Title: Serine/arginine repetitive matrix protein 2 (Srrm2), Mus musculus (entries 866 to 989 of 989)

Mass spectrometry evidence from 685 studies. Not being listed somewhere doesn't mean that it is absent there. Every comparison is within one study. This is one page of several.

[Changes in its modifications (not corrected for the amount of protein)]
- S775 phosphorylation (Q8BTI8): mouse 3T3-L1 adipocytes differentiated in culture; dexamethasone vs untreated, both unstimulated: 1.6x higher (n=4)
- S775 phosphorylation (Q8BTI8): liver of adult male fasted mice with inducible hepatocyte-specific Lkb1 deletion or Cre-negative Lkb1 flox littermate controls; hepatocyte Lkb1 knockout vs wild type, fasted: 3.7x lower (n=4)
- S775 phosphorylation (Q8BTI8): quiescent primary lung fibroblasts from mice, grown to confluence in culture; 32 °C vs 37 °C, both in 350 mOsm/l medium: 1.3x lower (n=2)
- S775 phosphorylation (Q8BTI8): mouse NIH3T3 cell clones stably expressing human Erk1; day 3 vs day 1 after plating, Erk1 R84H: 2x higher (n=3)
- S778 phosphorylation (Q8BTI8): mouse 3T3-L1 adipocytes differentiated in culture; chronic insulin vs untreated, both insulin-stimulated: 1.5x lower (n=4)
- S778 phosphorylation (Q8BTI8): mouse 3T3-L1 adipocytes differentiated in culture; TNF vs untreated, both insulin-stimulated: 1.5x lower (n=4)
- S778 phosphorylation (Q8BTI8): hippocampus of adult male C57BL/6N mice; pilocarpine-induced status epilepticus vs mock treatment, both 4 h after, diazepam given to both: 1.6x lower (n=4)
- S778 phosphorylation (Q8BTI8): hippocampus of adult male C57BL/6N mice; pilocarpine-induced status epilepticus vs mock treatment, both 24 h after, diazepam given to both: 1.3x lower (n=4)
- S785 and/or T787 phosphorylation (Q8BTI8): mouse Ba/F3 pro-B cells expressing JAK2; EPO vs untreated, wild-type JAK2: 2.8x lower (n=4)
- S814 phosphorylation (Q8BTI8): mouse Ba/F3 pro-B cells expressing JAK2 V617F; MEK inhibitor vs DMSO: 3x lower (n=4)
- S821 phosphorylation (Q8BTI8): mouse embryonic fibroblast lysate immobilized on beads, on-bead in vitro kinase assay; wild-type ULK1 vs kinase-dead ULK1: 120x lower (n=3)
- S821 phosphorylation (Q8BTI8): mouse embryonic stem cells (E14TG2a) differentiated towards epiblast-like cells; 1 h of epiblast-like cell induction vs untreated: 6.9x lower (n=4)
- S821 phosphorylation (UID122650): mouse IB10 embryonic stem cells; 1 Gy X-rays vs unirradiated, 5 min after irradiation: 1.7x higher (n=6)
- S821 and/or T839 phosphorylation (Q8BTI8): quiescent primary lung fibroblasts from mice, grown to confluence in culture; 32 °C vs 37 °C, both in 350 mOsm/l medium: 1.3x lower (n=2)
- S829 phosphorylation (Q8BTI8): mouse 3T3-L1 adipocytes differentiated in culture; TNF vs untreated, both insulin-stimulated: 3.1x lower (n=4)
- S829 phosphorylation (Q8BTI8): mouse Ba/F3 pro-B cells expressing JAK2; ruxolitinib and EPO vs EPO alone, wild-type JAK2: 2.2x higher (n=4)
- S829 phosphorylation (UID122651): mouse IB10 embryonic stem cells; 1 Gy X-rays vs unirradiated, 5 min after irradiation: 1.6x higher (n=6)
- S850 phosphorylation (Q8BTI8): mouse Ba/F3 pro-B cells expressing JAK2; JAK2 V617F vs wild-type JAK2, both untreated: 4.2x lower (n=4)
- S850 phosphorylation (Q8BTI8): mouse Ba/F3 pro-B cells expressing JAK2; EPO vs untreated, wild-type JAK2: 2.2x lower (n=4)
- S851 phosphorylation (Q8BTI8): mouse Ba/F3 pro-B cells expressing JAK2; JAK2 V617F vs wild-type JAK2, both untreated: 4x lower (n=4)
- S851 phosphorylation (Q8BTI8): mouse Ba/F3 pro-B cells expressing JAK2; EPO vs untreated, wild-type JAK2: 2.6x lower (n=4)
- S851 phosphorylation (Q8BTI8): mouse Ba/F3 pro-B cells expressing JAK2 V617F; Ybx1 shRNA knockdown vs non-targeting shRNA: 2x lower (n=4)
- S869 phosphorylation (Q8BTI8): mouse Ba/F3 pro-B cells expressing JAK2; JAK2 V617F vs wild-type JAK2, both untreated: 13x lower (n=4)
- S870 phosphorylation (Q8BTI8): mouse Ba/F3 pro-B cells expressing JAK2; JAK2 V617F vs wild-type JAK2, both untreated: 27x higher (n=4)
- S875 phosphorylation (Q8BTI8): mouse 3T3-L1 adipocytes differentiated in culture; dexamethasone vs untreated, both unstimulated: 1.6x higher (n=4)
- S875 phosphorylation (Q8BTI8): mouse Ba/F3 pro-B cells expressing JAK2; JAK2 V617F vs wild-type JAK2, both untreated: quantified only in WT untreated (n=4)
- S875 phosphorylation (Q8BTI8): mouse Ba/F3 pro-B cells expressing JAK2; EPO vs untreated, wild-type JAK2: quantified only in WT untreated (n=4)
- S875 phosphorylation (Q8BTI8): quiescent primary lung fibroblasts from mice, grown to confluence in culture; 32 °C vs 37 °C, both in 350 mOsm/l medium: 2x lower (n=2)
- S884 phosphorylation (Q8BTI8): mouse Ba/F3 pro-B cells expressing JAK2; JAK2 V617F vs wild-type JAK2, both untreated: quantified only in WT untreated (n=4)
- S884 phosphorylation (Q8BTI8): quiescent primary lung fibroblasts from mice, grown to confluence in culture; 450 mOsm/l medium vs 350 mOsm/l control, both at 37 °C: 1.3x higher (n=2)
- S886 phosphorylation (Q8BTI8): mouse Ba/F3 pro-B cells expressing JAK2; JAK2 V617F vs wild-type JAK2, both untreated: 1.6x lower (n=4)
- S886 phosphorylation (Q8BTI8): quiescent primary lung fibroblasts from mice, grown to confluence in culture; 450 mOsm/l medium vs 350 mOsm/l control, both at 37 °C: 1.3x higher (n=2)
- S888 phosphorylation (Q8BTI8): mouse 3T3-L1 adipocytes differentiated in culture; dexamethasone vs untreated, both insulin-stimulated: 2.1x higher (n=4)
- S888 phosphorylation (Q8BTI8): mouse Ba/F3 pro-B cells expressing JAK2; JAK2 V617F vs wild-type JAK2, both untreated: 3.2x lower (n=4)
- S905 phosphorylation (Q8BTI8): mouse Ba/F3 cells expressing FLT3-ITD with the insertion in the juxtamembrane domain; quizartinib (24 h) vs untreated: 4.4x higher (n=4)
- S909 phosphorylation (Q8BTI8): mouse Ba/F3 pro-B cells expressing JAK2; JAK2 V617F vs wild-type JAK2, both untreated: 6.5x higher (n=4)
- S911 phosphorylation (Q8BTI8): mouse Ba/F3 cells expressing FLT3-ITD with the insertion in the juxtamembrane domain; quizartinib (24 h) vs untreated: 5.3x higher (n=4)
- S924 phosphorylation (Q8BTI8): quiescent primary lung fibroblasts from mice, grown to confluence in culture; 32 °C vs 37 °C, both in 350 mOsm/l medium: 1.3x lower (n=2)
- S946 phosphorylation (Q8BTI8): mouse embryonic stem cells grown in SILAC medium; etoposide (0.5 µM, 4 h) vs untreated: 1.7x higher (n=2)
- S946 phosphorylation (Q8BTI8): hippocampus of adult male C57BL/6N mice; pilocarpine-induced status epilepticus vs mock treatment, both 4 h after, diazepam given to both: 1.9x higher (n=4)
- S949 phosphorylation (Q8BTI8): hippocampus of adult male C57BL/6N mice; pilocarpine-induced status epilepticus vs mock treatment, both 4 h after, diazepam given to both: 2.1x higher (n=4)
- S960 phosphorylation (Q8BTI8): ULK1/ULK2 double knockout mouse embryonic fibroblasts; HBSS starvation (1 h) vs fed DMEM, in ULK1-re-expressing cells: 1.5x higher (n=5)
- S960 and/or S962 and/or T963 phosphorylation (Q8BTI8): quiescent primary lung fibroblasts from mice, grown to confluence in culture; 450 mOsm/l medium vs 350 mOsm/l control, both at 37 °C: 1.5x higher (n=2)
- S960 and/or S962 and/or T963 phosphorylation (Q8BTI8): quiescent primary lung fibroblasts from mice, grown to confluence in culture; 32 °C vs 37 °C, both in 350 mOsm/l medium: 1.5x lower (n=2)
- S964 phosphorylation (Q8BTI8): quiescent primary lung fibroblasts from mice, grown to confluence in culture; 32 °C vs 37 °C, both in 350 mOsm/l medium: 1.5x lower (n=2)
- S969 phosphorylation (Q8BTI8): mouse embryonic stem cells (E14TG2a) differentiated towards epiblast-like cells; 72 h of epiblast-like cell induction vs untreated: 3.7x higher (n=4)
- S980 phosphorylation (Q8BTI8): mouse Ba/F3 cells expressing FLT3-ITD with the insertion in the juxtamembrane domain; quizartinib (24 h) vs untreated: 2.1x lower (n=4)
- S982 phosphorylation (Q8BTI8): mouse 3T3-L1 adipocytes differentiated in culture; insulin (100 nM, 10 min) vs no insulin, in TNF-treated cells: 7.1x higher (n=4)
- S982 phosphorylation (Q8BTI8): mouse 3T3-L1 adipocytes differentiated in culture; TNF vs untreated, both insulin-stimulated: 7.7x higher (n=4)
- S982 phosphorylation (Q8BTI8): quiescent primary lung fibroblasts from mice, grown to confluence in culture; 32 °C vs 37 °C, both in 350 mOsm/l medium: 1.5x lower (n=2)
- S984 phosphorylation (Q8BTI8): ULK1/ULK2 double knockout mouse embryonic fibroblasts; HBSS starvation (1 h) vs fed DMEM, in ULK1-re-expressing cells: 1.6x higher (n=5)
- S984 phosphorylation (Q8BTI8): mouse embryonic stem cells grown in SILAC medium; etoposide (0.5 µM, 4 h) vs untreated: 1.6x higher (n=2)
- S984 phosphorylation (Q8BTI8): quiescent primary lung fibroblasts from mice, grown to confluence in culture; 450 mOsm/l medium vs 350 mOsm/l control, both at 37 °C: 1.5x higher (n=2)
- S984 phosphorylation (Q8BTI8): mouse NIH3T3 cell clones stably expressing human Erk1; day 3 vs day 1 after plating, wild-type Erk1: 2.2x lower (n=3)
- S984 phosphorylation (Q8BTI8): mouse NIH3T3 cell clones stably expressing human Erk1; day 3 vs day 1 after plating, Erk1 R84H: 21x lower (n=3)
- T1074 phosphorylation (Q8BTI8): mouse embryonic stem cells (E14TG2a) differentiated towards epiblast-like cells; 6 h of epiblast-like cell induction vs untreated: 44x lower (n=4)
- T111 phosphorylation (Q8BTI8): ULK1/ULK2 double knockout mouse embryonic fibroblasts; HBSS starvation (1 h) vs fed DMEM, in ULK1-re-expressing cells: 1.7x lower (n=5)
- T1370 phosphorylation (Q8BTI8): mouse 3T3-L1 adipocytes differentiated in culture; insulin (100 nM, 10 min) vs no insulin, in dexamethasone-treated cells: 1.7x lower (n=4)
- T1370 phosphorylation (Q8BTI8): mouse 3T3-L1 adipocytes differentiated in culture; chronic insulin vs untreated, both insulin-stimulated: 1.9x lower (n=4)
- T1370 phosphorylation (Q8BTI8): mouse 3T3-L1 adipocytes differentiated in culture; dexamethasone vs untreated, both insulin-stimulated: 1.6x lower (n=4)
- T1370 phosphorylation (Q8BTI8): mouse 3T3-L1 adipocytes differentiated in culture; TNF vs untreated, both insulin-stimulated: 1.9x lower (n=4)
- T1370 phosphorylation (Q8BTI8): liver of adult male fasted mice with inducible hepatocyte-specific Lkb1 deletion or Cre-negative Lkb1 flox littermate controls; hepatocyte Lkb1 knockout vs wild type, fasted: 15x lower (n=4)
- T1370 phosphorylation (Q8BTI8): mouse NIH3T3 cell clones stably expressing human Erk1; day 3 vs day 1 after plating, Erk1 R84H: 3x higher (n=3)
- T1390 phosphorylation (Q8BTI8): mouse 3T3-L1 adipocytes differentiated in culture; chronic insulin vs untreated, both insulin-stimulated: 1.8x lower (n=4)
- T1390 phosphorylation (Q8BTI8): mouse Ba/F3 pro-B cells expressing JAK2; JAK2 V617F vs wild-type JAK2, both untreated: 3.9x lower (n=4)
- T1390 phosphorylation (Q8BTI8): mouse Ba/F3 pro-B cells expressing JAK2; ruxolitinib and EPO vs EPO alone, wild-type JAK2: 1.5x lower (n=4)
- T1390 and/or S1392 phosphorylation (Q8BTI8): quiescent primary lung fibroblasts from mice, grown to confluence in culture; 32 °C vs 37 °C, both in 350 mOsm/l medium: 2.1x lower (n=2)
- T1409 phosphorylation (Q8BTI8): mouse Ba/F3 pro-B cells expressing JAK2; JAK2 V617F vs wild-type JAK2, both untreated: 2x lower (n=4)
- T1409 phosphorylation (Q8BTI8): Erk1-knockout, Erk2-null mouse embryonic stem cells expressing analogue-sensitive Erk2 Q103A and inducible cRAF-ErT2; 4OHT induction of cRAF-ErT2 (2 h) vs non-induced, both with DMSO: 1.3x lower (n=3)
- T1425 phosphorylation (Q8BTI8): mouse Ba/F3 cells expressing FLT3-ITD with the insertion in the juxtamembrane domain; quizartinib (24 h) vs untreated: 2x lower (n=4)
- T1428 phosphorylation (Q8BTI8): mouse Ba/F3 pro-B cells expressing JAK2; JAK2 V617F vs wild-type JAK2, both untreated: 2x lower (n=4)
- T1428 phosphorylation (Q8BTI8): TRF2ts Trf2-/-;p53-/- mouse embryonic fibroblasts; LB100 vs control shRNA without drug, both after 3 h telomere uncapping at 37 °C: 3.8x higher (n=3)
- T1467 phosphorylation (Q8BTI8): mouse Ba/F3 pro-B cells expressing JAK2; JAK2 V617F vs wild-type JAK2, both untreated: 1.9x lower (n=4)
- T1467 phosphorylation (Q8BTI8): cortex of 4-6 week-old mice; TrkC D240A;D242A knock-in vs wild type: 1.4x lower (n=4)
- T1654 phosphorylation (Q8BTI8): Erk1-knockout, Erk2-null mouse embryonic stem cells expressing analogue-sensitive Erk2 Q103A and inducible cRAF-ErT2; 4OHT induction of cRAF-ErT2 (2 h) vs non-induced, both with DMSO: 1.7x lower (n=3)
- T1654 phosphorylation (Q8BTI8): Erk1-knockout, Erk2-null mouse embryonic stem cells expressing analogue-sensitive Erk2 Q103A and inducible cRAF-ErT2; 1-NM-PP1 vs DMSO pretreatment, both with 4OHT induction: 1.5x higher (n=3)
- T1692 phosphorylation (Q8BTI8): mouse Ba/F3 pro-B cells expressing JAK2; ruxolitinib and EPO vs EPO alone, wild-type JAK2: 2x higher (n=4)
- T1812 phosphorylation (Q8BTI8): mouse Ba/F3 pro-B cells expressing JAK2; EPO vs untreated, wild-type JAK2: 2.1x higher (n=4)
- T1848 phosphorylation (Q8BTI8): mouse 3T3-L1 adipocytes differentiated in culture; TNF vs untreated, both insulin-stimulated: 2.1x lower (n=4)
- T1880 phosphorylation (Q8BTI8): mouse Ba/F3 pro-B cells expressing JAK2 V617F; MEK inhibitor vs DMSO: 2.3x higher (n=4)
- T1926 phosphorylation (Q8BTI8): mouse 3T3-L1 adipocytes differentiated in culture; insulin (100 nM, 10 min) vs no insulin, in MPQ-treated cells: 6.9x lower (n=4)
- T1974 phosphorylation (Q8BTI8): mouse 3T3-L1 adipocytes differentiated in culture; TNF vs untreated, both insulin-stimulated: 1.5x lower (n=4)
- T1986 phosphorylation (Q8BTI8): mouse Ba/F3 pro-B cells expressing JAK2; ruxolitinib and EPO vs EPO alone, wild-type JAK2: 1.5x higher (n=4)
- T2021 phosphorylation (Q8BTI8): quiescent primary lung fibroblasts from mice, grown to confluence in culture; 32 °C vs 37 °C, both in 350 mOsm/l medium: 1.3x higher (n=2)
- T2056 phosphorylation (Q8BTI8): mouse embryonic stem cells grown in SILAC medium; etoposide (0.5 µM, 4 h) vs untreated: 1.6x higher (n=2)
- T2056 phosphorylation (Q8BTI8): liver of adult male fasted mice with inducible hepatocyte-specific Lkb1 deletion or Cre-negative Lkb1 flox littermate controls; hepatocyte Lkb1 knockout vs wild type, fasted: 15x lower (n=4)
- T2241 phosphorylation (Q8BTI8): mouse embryonic stem cells grown in SILAC medium; etoposide (0.5 µM, 4 h) vs untreated: 6.4x lower (n=2)
- T2268 phosphorylation (Q8BTI8): 3T3-L1 adipocytes differentiated in culture from fibroblasts; BCNU and auranofin (2 h) vs untreated, both stimulated with insulin: 1.7x lower (n=4)
- T2268 phosphorylation (Q8BTI8): mouse 3T3-L1 adipocytes differentiated in culture; chronic insulin vs untreated, both insulin-stimulated: 2.7x higher (n=4)
- T2268 phosphorylation (Q8BTI8): ULK1/ULK2 double knockout mouse embryonic fibroblasts; HBSS starvation (1 h) vs fed DMEM, in ULK1-re-expressing cells: 1.5x higher (n=5)
- T2268 phosphorylation (Q8BTI8): mouse embryonic stem cells grown in SILAC medium; etoposide (0.5 µM, 4 h) vs untreated: 1.8x lower (n=2)
- T2281 phosphorylation (Q8BTI8): mouse Ba/F3 pro-B cells expressing JAK2; JAK2 V617F vs wild-type JAK2, both untreated: 1.5x higher (n=4)
- T2281 phosphorylation (Q8BTI8): mouse Ba/F3 pro-B cells expressing JAK2 V617F; Ybx1 shRNA knockdown vs non-targeting shRNA: 1.5x higher (n=4)
- T2421 phosphorylation (Q8BTI8): mouse embryonic stem cells grown in SILAC medium; etoposide (0.5 µM, 4 h) vs untreated: 2.5x lower (n=2)
- T251 phosphorylation (Q8BTI8): mouse Ba/F3 pro-B cells expressing JAK2; JAK2 V617F vs wild-type JAK2, both untreated: quantified only in V617F untreated (n=4)
- T251 phosphorylation (Q8BTI8): mouse Ba/F3 pro-B cells expressing JAK2; EPO vs untreated, wild-type JAK2: quantified only in WT EPO (n=4)
- T252 phosphorylation (Q8BTI8): mouse 3T3-L1 adipocytes differentiated in culture; dexamethasone vs untreated, both insulin-stimulated: 1.7x higher (n=4)
- T252 phosphorylation (Q8BTI8): mouse Ba/F3 pro-B cells expressing JAK2; JAK2 V617F vs wild-type JAK2, both untreated: 2.7x lower (n=4)
- T252 phosphorylation (Q8BTI8): mouse Ba/F3 pro-B cells expressing JAK2; EPO vs untreated, wild-type JAK2: 1.5x lower (n=4)
- T2537 phosphorylation (Q8BTI8): mouse Ba/F3 pro-B cells expressing JAK2; EPO vs untreated, wild-type JAK2: quantified only in WT EPO (n=4)
- T2537 phosphorylation (Q8BTI8): mouse Ba/F3 pro-B cells expressing JAK2; ruxolitinib and EPO vs EPO alone, wild-type JAK2: quantified only in WT EPO (n=4)
- T2553 phosphorylation (Q8BTI8): mouse Ba/F3 pro-B cells expressing JAK2; JAK2 V617F vs wild-type JAK2, both untreated: quantified only in V617F untreated (n=4)
- T2553 phosphorylation (Q8BTI8): ULK1/ULK2 double knockout mouse embryonic fibroblasts; HBSS starvation (1 h) vs fed DMEM, in ULK1-re-expressing cells: 2.2x lower (n=5)
- T2553 phosphorylation (Q8BTI8): mouse NIH3T3 cell clones stably expressing human Erk1; day 3 vs day 1 after plating, wild-type Erk1: 3x lower (n=3)
- T2553 phosphorylation (Q8BTI8): mouse NIH3T3 cell clones stably expressing human Erk1; day 3 vs day 1 after plating, Erk1 R84H: 3.4x lower (n=3)
- T2689 and/or S2691 phosphorylation (Q8BTI8): quiescent primary lung fibroblasts from mice, grown to confluence in culture; 32 °C vs 37 °C, both in 350 mOsm/l medium: 2x lower (n=2)
- T487 phosphorylation (Q8BTI8): hippocampus of adult male C57BL/6N mice; pilocarpine-induced status epilepticus vs mock treatment, both 4 h after, diazepam given to both: 1.3x lower (n=4)
- T823 phosphorylation (Q8BTI8): mouse 3T3-L1 adipocytes differentiated in culture; chronic insulin vs untreated, both insulin-stimulated: 1.6x lower (n=4)
- T823 phosphorylation (Q8BTI8): mouse Ba/F3 pro-B cells expressing JAK2; EPO vs untreated, wild-type JAK2: 1.6x higher (n=4)
- T823 phosphorylation (UID139316): mouse IB10 embryonic stem cells; 1 Gy X-rays vs unirradiated, 5 min after irradiation: 1.6x higher (n=6)
- T823 phosphorylation (Q8BTI8): quiescent primary lung fibroblasts from mice, grown to confluence in culture; 32 °C vs 37 °C, both in 350 mOsm/l medium: 1.3x higher (n=2)
- T831 phosphorylation (Q8BTI8): mouse Ba/F3 pro-B cells expressing JAK2; JAK2 V617F vs wild-type JAK2, both untreated: 15x higher (n=4)
- T831 phosphorylation (Q8BTI8): mouse Ba/F3 pro-B cells expressing JAK2; ruxolitinib and EPO vs EPO alone, wild-type JAK2: quantified only in WT EPO (n=4)
- T831 phosphorylation (UID139317): mouse IB10 embryonic stem cells; 1 Gy X-rays vs unirradiated, 5 min after irradiation: 1.6x higher (n=6)
- T841 phosphorylation (Q8BTI8): mouse 3T3-L1 adipocytes differentiated in culture; insulin (100 nM, 10 min) vs no insulin, in dexamethasone-treated cells: 2.1x lower (n=4)
- T841 phosphorylation (Q8BTI8): mouse 3T3-L1 adipocytes differentiated in culture; dexamethasone vs untreated, both unstimulated: 1.6x higher (n=4)
- T841 phosphorylation (Q8BTI8): mouse Ba/F3 pro-B cells expressing JAK2; EPO vs untreated, wild-type JAK2: 1.7x higher (n=4)
- T9 phosphorylation (Q8BTI8): mouse embryonic stem cells grown in SILAC medium; etoposide (0.5 µM, 4 h) vs untreated: 2x lower (n=2)
- T919 phosphorylation (Q8BTI8): mouse Ba/F3 pro-B cells expressing JAK2; JAK2 V617F vs wild-type JAK2, both untreated: quantified only in V617F untreated (n=4)
- T919 phosphorylation (Q8BTI8): mouse Ba/F3 pro-B cells expressing JAK2; EPO vs untreated, wild-type JAK2: quantified only in WT EPO (n=4)
- T955 phosphorylation (Q8BTI8): mouse Ba/F3 pro-B cells expressing JAK2; JAK2 V617F vs wild-type JAK2, both untreated: 1.8x lower (n=4)
- T973 phosphorylation (Q8BTI8): mouse Ba/F3 pro-B cells expressing JAK2; JAK2 V617F vs wild-type JAK2, both untreated: 1.6x higher (n=4)
- T973 phosphorylation (Q8BTI8): quiescent primary lung fibroblasts from mice, grown to confluence in culture; 32 °C vs 37 °C, both in 350 mOsm/l medium: 1.5x lower (n=2)
- T973 phosphorylation (Q8BTI8): mouse NIH3T3 cell clones stably expressing human Erk1; day 3 vs day 1 after plating, wild-type Erk1: 2.1x lower (n=3)